== SUN2 SUN domain-containing protein 2, Homo sapiens (entries 1 to 252 of 1011) ==

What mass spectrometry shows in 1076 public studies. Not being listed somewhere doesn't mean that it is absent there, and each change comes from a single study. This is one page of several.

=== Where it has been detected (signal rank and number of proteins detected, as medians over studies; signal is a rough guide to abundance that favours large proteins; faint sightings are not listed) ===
  regulatory T cells — no. 130 of 3100 (1 study)
  peripheral blood AML blasts — no. 190 of 5500 (1 study)
  HBLAK cells — no. 140 of 2400 (1 study)
  conventional CD4+ T cells — no. 160 of 3000 (1 study)
  CD8+ T cell clones — no. 170 of 2800 (1 study)
  memory T cells — no. 270 of 5500 (1 study)
  CD3+ T cells — no. 210 of 3100 (1 study)
  monocytes (Homo sapiens with Zika virus) — no. 220 of 2800 (1 study)
  naive T cells — no. 310 of 5400 (1 study)
  D283 Med cells — no. 460 of 9600 (1 study)
  adipose-derived stem cells — no. 270 of 3100 (1 study)
  CD4+CCR6+ T cells — no. 350 of 5000 (1 study)
  acute myeloid leukemia cells — no. 320 of 4300 (1 study)
  peripheral blood leukemia cells — no. 380 of 5600 (3 studies, 210 to 500)
  CD8+ CAR-T cells — no. 410 of 6400 (1 study)
  TIG-3 cells — no. 430 of 6700 (1 study)
  AML blasts — no. 420 of 5800 (2 studies, 290 to 540)
  RH36 cells — no. 360 of 4300 (1 study)
  thymus — no. 320 of 3100 (1 study)
  SW1710 cells — no. 290 of 2500 (1 study)
  RT-112 cells — no. 300 of 2600 (1 study)
  HSMM-C3 cells — no. 390 of 4100 (1 study)
  OMM2.3 cells — no. 360 of 3300 (1 study)
  CD4+ CAR-T cells — no. 480 of 5100 (1 study)
  prostate tumor orthograft (Homo sapiens with Mus musculus) — no. 360 of 3000 (1 study)
  skin tumor — no. 550 of 6500 (1 study)
  synovial fibroblasts — no. 530 of 6000 (1 study)
  TEX cells — no. 580 of 6800 (1 study)
  VM-Cub-1 cells — no. 350 of 2400 (1 study)
  umbilical cord blood — no. 330 of 2200 (1 study)
  proximal tubular epithelial cells — no. 570 of 6400 (1 study)
  JJN-3 cells — no. 660 of 8400 (1 study)
  bronchoalveolar lavage fluid — no. 490 of 4600 (1 study)
  CD34+ bone marrow cells — no. 470 of 4100 (1 study)
  hair shaft — no. 160 of 440 (1 study)
  synovial membrane — no. 640 of 7000 (1 study)
  temporal artery — no. 510 of 4200 (1 study)
  1BR3-hTERT cells — no. 680 of 7400 (1 study)
  induced regulatory T cells — no. 480 of 3500 (1 study)
  circulating osteoprogenitor cells — no. 430 of 2900 (1 study)
  CD4+ T cells — no. 600 of 5200 (4 studies, 230 to 940)
  peripheral blood leukocytes — no. 530 of 4100 (1 study)
  blood neutrophils — no. 500 of 3500 (10 studies, middle half 480 to 760)
  bone marrow stromal stem cells — no. 520 of 3700 (1 study)
  glomerulus — no. 380 of 1900 (3 studies, 340 to 850)
  NCI-H929 cells — no. 820 of 8500 (1 study)
  HFFF-TERT fibroblasts (Homo sapiens with human cytomegalovirus) — no. 680 of 5800 (1 study)
  intestinal organoid monolayers (Homo sapiens with microbial community) — no. 710 of 6300 (1 study)
  articular chondrocytes — no. 770 of 7200 (1 study)
  mesangial cells — no. 760 of 6800 (1 study)
  activated CD4+ T cells — no. 540 of 3400 (1 study)
  COR-L24 cells — no. 850 of 8500 (1 study)
  MDA-MB-435 cells — no. 420 of 2000 (1 study)
  myospheres — no. 470 of 2500 (1 study)
  glomeruli — no. 590 of 3800 (2 studies, 290 to 890)
  intermediate monocytes — no. 610 of 4100 (1 study)
  neutrophils — no. 530 of 3100 (4 studies, 310 to 660)
  lung fibroblasts on scaffold — no. 190 of 390 (1 study)
  occipital artery — no. 630 of 4200 (1 study)
  bile duct — no. 680 of 4600 (1 study)
  thoracic aorta — no. 840 of 6800 (1 study)
  mitral valve — no. 550 of 3000 (1 study)
  PeTa cells — no. 620 of 3700 (1 study)
  iris — no. 540 of 2800 (1 study)
  MUTZ-3 cells — no. 660 of 4200 (1 study)
  low-density neutrophils — no. 590 of 3200 (1 study)
  N/TERT-1 keratinocytes — no. 860 of 6900 (1 study)
  endothelial cells — no. 540 of 2700 (2 studies)
  PNT1A cells — no. 760 of 5300 (1 study)
  HepAD38 cells — no. 700 of 4400 (1 study)
  cancer-associated fibroblasts — no. 870 of 6700 (2 studies, 730 to 1000)
  THP-1 macrophages (Homo sapiens with Vaccinia virus) — no. 900 of 7200 (1 study)
  CD34+ hematopoietic stem/progenitor cells — no. 900 of 7000 (1 study)
  OCI-AML5 cells — no. 830 of 5900 (1 study)
  cultured adipocytes — no. 840 of 6000 (1 study)
  ML-2 cells — no. 840 of 5800 (1 study)
  sonicate fluid — no. 580 of 2700 (1 study)
  SGBS preadipocytes — no. 580 of 2600 (1 study)
  white blood cells — no. 530 of 2100 (2 studies, 200 to 850)
  medulloblastoma — no. 1000 of 7700 (2 studies, 640 to 1400)
  peripheral blood mononuclear cells — no. 900 of 5900 (5 studies, 410 to 1800)
  Merkel cell carcinoma xenograft tumor (Homo sapiens with Mus musculus) — no. 1200 of 11000 (1 study)
  monocytes — no. 640 of 2900 (4 studies, 180 to 1100)
  T cells — no. 730 of 3900 (6 studies, 480 to 1900)
  EOL-1 cells — no. 910 of 5900 (1 study)
  OCI-AML2 cells — no. 860 of 5200 (2 studies, 660 to 1100)
  muscle-tendon tissue — no. 670 of 3000 (1 study)
  RS4;11 cells — no. 940 of 5800 (1 study)
  brain endothelial cells — no. 1100 of 8500 (1 study)
  retinal pigment epithelium — no. 1000 of 7100 (1 study)
  iPSC-derived neural cells — no. 1100 of 8300 (1 study)
  liver sinusoidal endothelial cells — no. 1000 of 6800 (1 study)
  craniopharyngioma — no. 760 of 3600 (1 study)
  SaOS-2 cells — no. 1100 of 7000 (1 study)
  lentoid bodies — no. 1200 of 8700 (1 study)
  WaGa cells (Homo sapiens with Merkel cell polyomavirus) — no. 830 of 4200 (1 study)
  LPS141 cells — no. 1000 of 6600 (1 study)
  lung endothelial cells — no. 1200 of 8500 (1 study)
  intestinal epithelial cell monolayers — no. 960 of 5500 (1 study)
  CD8+ T cells — no. 590 of 2100 (3 studies, 220 to 710)
  NALM-6 cells — no. 1200 of 8100 (1 study)
  brown adipocytes — no. 720 of 3100 (1 study)
  RPTEC/TERT1 cells — no. 830 of 4000 (1 study)
  LS1034 cells — no. 1200 of 7900 (1 study)
  astrocytes (Homo sapiens with Human immunodeficiency virus 1 with Severe acute respiratory syndrome coronavirus 2) — no. 990 of 5600 (1 study)
  fibroblasts (Homo sapiens with Murine respirovirus) — no. 1100 of 7300 (1 study)
  iPSC-derived endothelial cells — no. 1100 of 6700 (1 study)
  SCaBER cells — no. 970 of 5400 (1 study)
  OCI-AML3 cells — no. 870 of 4300 (3 studies, 820 to 1700)
  organotypic epidermis — no. 1100 of 6700 (1 study)
  bone marrow mesenchymal stromal cells — no. 940 of 4800 (2 studies, 740 to 1100)
  leukemic stem/progenitor cells — no. 1200 of 7800 (1 study)
  kidney endothelial cells — no. 1200 of 8500 (1 study)
  aortic endothelial cells — no. 1300 of 8600 (1 study)
  KG-1a cells — no. 1100 of 6000 (1 study)
  AML cells — no. 1100 of 6000 (3 studies, 520 to 3100)
  internal thoracic artery endothelial cells — no. 750 of 3000 (1 study)
  astrocytes (Homo sapiens with Severe acute respiratory syndrome coronavirus 2) — no. 1000 of 5600 (1 study)
  HFFF-TERT fibroblasts — no. 1200 of 6900 (2 studies, 1100 to 1200)
  TT cells — no. 1300 of 8100 (1 study)
  prostate cancer organoids — no. 1200 of 7100 (1 study)
  patient-derived tumoroids — no. 1100 of 6600 (1 study)
  mobilized peripheral blood CD34+ cells — no. 1300 of 8300 (1 study)
  HUVEC — no. 1100 of 6300 (6 studies, 880 to 1700)
  kidney cortex — no. 1100 of 6200 (1 study)
  dermis — no. 720 of 2500 (2 studies, 440 to 1000)
  HFFF-TERT fibroblasts (Homo sapiens with Vaccinia virus) — no. 1200 of 6900 (2 studies)
  spleen — no. 820 of 3200 (1 study)
  amniotic fluid cells — no. 760 of 2700 (1 study)
  vertebra — no. 1100 of 5700 (1 study)
  bone marrow — no. 920 of 3800 (2 studies, 730 to 1100)
  Ewing sarcoma xenograft tumors (Homo sapiens with Mus musculus) — no. 1100 of 5600 (1 study)
  sputum — no. 700 of 2200 (2 studies, 500 to 900)
  MD55A3 cells — no. 1300 of 7700 (1 study)
  Tig120 fibroblasts — no. 880 of 3500 (1 study)
  bone marrow mesenchymal progenitor cells — no. 880 of 3500 (1 study)
  pelvis — no. 1100 of 5400 (1 study)
  HLE-B3 cells — no. 1000 of 4600 (1 study)
  MV4-11 cells — no. 1200 of 6300 (6 studies, 750 to 2100)
  skin dermal-epidermal junction — no. 460 of 920 (1 study)
  bone marrow mesenchymal stem cells — no. 1100 of 5500 (2 studies, 550 to 1700)
  liver spheroids — no. 1200 of 5900 (1 study)
  naive B cells — no. 870 of 3300 (2 studies, 760 to 990)
  pancreatic stroma — no. 680 of 2000 (1 study)
  liver endothelial cells — no. 1400 of 8400 (1 study)
  skull bone marrow — no. 1000 of 4300 (1 study)
  fibroblasts — no. 1200 of 5700 (6 studies, 440 to 2400)
  RCC4 cells — no. 1200 of 6300 (1 study)
  adrenal medulla — no. 760 of 2400 (1 study)
  Huh7 cells (Homo sapiens with SARS coronavirus) — no. 1200 of 6500 (1 study)
  medulloblastoma tumor — no. 1400 of 8300 (1 study)
  dermal lymphatic endothelial cells — no. 1100 of 4600 (1 study)
  pelvis bone marrow — no. 1200 of 5500 (1 study)
  colorectal cancer organoids — no. 1200 of 6300 (2 studies, 610 to 1900)
  ARPE-19 cells — no. 1300 of 6600 (2 studies, 950 to 1600)
  hepatic stellate cells — no. 1300 of 6400 (1 study)
  bone marrow leukemic blasts — no. 740 of 2200 (1 study)
  B cells — no. 1100 of 4400 (2 studies, 1000 to 1100)
  bronchial epithelial cells (Homo sapiens with Severe acute respiratory syndrome-related coronavirus) — no. 1200 of 5400 (1 study)
  metastatic pancreatic ductal adenocarcinoma tumor — no. 1300 of 7000 (1 study)
  1321N1 cells — no. 1700 of 11000 (1 study)
  endothelial colony forming cells — no. 1500 of 8300 (1 study)
  blood outgrowth endothelial cells — no. 1500 of 8300 (1 study)
  ME-1 cells — no. 1200 of 5800 (1 study)
  midbrain organoids — no. 1300 of 6300 (1 study)
  A-498 cells — no. 1400 of 7400 (1 study)
  pleura — no. 1200 of 5500 (1 study)
  macrophages — no. 980 of 3600 (2 studies, 840 to 1100)
  WM239A cells — no. 1400 of 7200 (1 study)
  THP-1 macrophages — no. 1100 of 4800 (8 studies, middle half 690 to 2000)
  paraganglioma — no. 980 of 3500 (1 study)
  bronchial epithelial cells (Homo sapiens with Severe acute respiratory syndrome coronavirus 2) — no. 1200 of 5400 (1 study)
  lung tumor — no. 1100 of 4700 (5 studies, 680 to 2700)
  NB4 cells — no. 1200 of 4900 (2 studies, 800 to 1600)
  SNU-C5 cells (Homo sapiens with Escherichia coli) — no. 1600 of 9100 (1 study)
  osteoblasts — no. 1400 of 7100 (1 study)
  diffuse intrinsic pontine glioma cells — no. 860 of 2600 (1 study)
  leukocytes — no. 500 of 880 (1 study)
  kidney tubulointerstitium — no. 1400 of 6800 (1 study)
  NCH82 cells — no. 860 of 2600 (1 study)
  skin-derived mast cells — no. 1100 of 4100 (1 study)
  KBM-7 cells — no. 1500 of 7500 (1 study)
  C-28/I2 cells — no. 1100 of 3800 (1 study)
  cardiac endothelial cells — no. 1600 of 8400 (1 study)
  brain microvascular endothelial cells — no. 1200 of 4900 (5 studies, 1200 to 1900)
  double-positive cells — no. 1300 of 5800 (1 study)
  fibroblasts (Homo sapiens with Human betaherpesvirus 5) — no. 1400 of 6900 (1 study)
  myoblasts (Homo sapiens with Zika virus) — no. 990 of 3300 (1 study)
  DKFZ-BT66 cells — no. 1300 of 5700 (1 study)
  skull — no. 1100 of 4200 (2 studies, 1100 to 1200)
  bladder cancer cell lines — no. 1200 of 4900 (1 study)
  HFF-1 cells (Homo sapiens with Monkeypox virus) — no. 960 of 3000 (1 study)
  HMC3 cells — no. 1600 of 8100 (2 studies, 570 to 2600)
  A673 cells — no. 1400 of 5900 (2 studies, 750 to 2000)
  NCI-H1975 cells — no. 1300 of 5500 (2 studies)
  enteroids — no. 1400 of 6300 (1 study)
  esophageal epithelium — no. 890 of 2500 (1 study)
  uterosacral ligament — no. 520 of 870 (1 study)
  SKM-1 cells — no. 1400 of 6000 (1 study)
  THP-1 cells — no. 1200 of 4400 (20 studies, middle half 930 to 1600)
  ovary — no. 1100 of 3600 (2 studies, 1000 to 1100)
  AMO-1 cells — no. 1300 of 5300 (1 study)
  lung airway cells — no. 690 of 1500 (1 study)
  trophoblast stem cells — no. 1200 of 4400 (1 study)
  pericytes — no. 1500 of 6500 (1 study)
  urinary bladder — no. 1200 of 4600 (1 study)
  neurons — no. 1400 of 5800 (1 study)
  low-grade serous ovarian cancer cells — no. 1100 of 3400 (1 study)
  MKL-1 cells (Homo sapiens with Merkel cell polyomavirus) — no. 1100 of 3900 (1 study)
  CHP-212 cells — no. 800 of 1900 (1 study)
  head and neck squamous cell carcinoma tumor — no. 1800 of 9200 (1 study)
  451Lu cells — no. 1200 of 4000 (1 study)
  myocardium — no. 980 of 2800 (1 study)
  SU.86.86 cells — no. 1600 of 7900 (1 study)
  HFF cells infected with parasites (Toxoplasma gondii with Homo sapiens) — no. 1200 of 4000 (1 study)
  chronic lymphocytic leukemia cells — no. 1200 of 3800 (3 studies, 590 to 1700)
  SIG-M5 cells — no. 1400 of 5800 (1 study)
  SNU-C5 cells — no. 1700 of 8000 (1 study)
  pluripotent stem cell-derived neurons — no. 1200 of 4100 (1 study)
  LNCaP cells — no. 1500 of 6100 (6 studies, 880 to 3600)
  saliva — no. 650 of 1200 (1 study)
  BxPC-3 cells — no. 1100 of 3400 (2 studies)
  iPSC-derived neuronal cells — no. 1700 of 7600 (1 study)
  HSB-2 cells — no. 1100 of 3300 (1 study)
  hTERT RPE-1 cells — no. 1600 of 7100 (3 studies, 1200 to 3200)
  tonsil — no. 1100 of 3600 (2 studies)
  astrocytes — no. 1200 of 4000 (2 studies, 790 to 1600)
  placental villi (Homo sapiens with Zika virus) — no. 1100 of 3200 (1 study)
  iPSC-derived cardioids — no. 1300 of 4600 (1 study)
  NB1 cells — no. 1800 of 8300 (2 studies, 1200 to 2300)
  vertebra bone marrow — no. 1400 of 5400 (1 study)
  pericytes (Homo sapiens with Severe acute respiratory syndrome coronavirus 2) — no. 1600 of 6500 (1 study)
  HFF-1 cells (Homo sapiens with Human betaherpesvirus 5) — no. 1400 of 5100 (1 study)
  pancreatic tumor — no. 1400 of 5100 (4 studies, 1200 to 2800)
  skin mast cells — no. 1100 of 2900 (1 study)
  renal proximal tubular epithelial cells — no. 1700 of 7500 (1 study)
  THP-1 cells (Homo sapiens with Mycobacterium marinum) — no. 1100 of 3100 (1 study)
  differentiated neural progenitor cells — no. 1500 of 5900 (1 study)
  renal proximal tubular epithelial cells (Homo sapiens with BK polyomavirus) — no. 1700 of 7500 (1 study)
  Ishikawa cells — no. 1400 of 5400 (2 studies, 740 to 2200)
  pericytes (Homo sapiens with Human immunodeficiency virus 1 with Severe acute respiratory syndrome coronavirus 2) — no. 1600 of 6500 (1 study)
  valve interstitial cells — no. 1700 of 7600 (1 study)
  bronchial epithelial cells — no. 1300 of 4600 (2 studies, 1300 to 1400)
  meninges — no. 1100 of 3100 (1 study)
  iPSC-derived myoblasts — no. 1500 of 5700 (1 study)
  U-87 MG cells — no. 1700 of 7400 (3 studies, 1700 to 2600)
  thyroid gland — no. 1300 of 4100 (2 studies, 950 to 1600)
  olfactory mucosa — no. 1200 of 3300 (1 study)
  KG-1 cells — no. 1600 of 6000 (1 study)
  H441 cells — no. 1800 of 7600 (3 studies, 780 to 2000)
  lymphoblastoid cells — no. 1200 of 3600 (2 studies, 860 to 1600)
  foreskin fibroblasts — no. 1100 of 3000 (3 studies, 920 to 2500)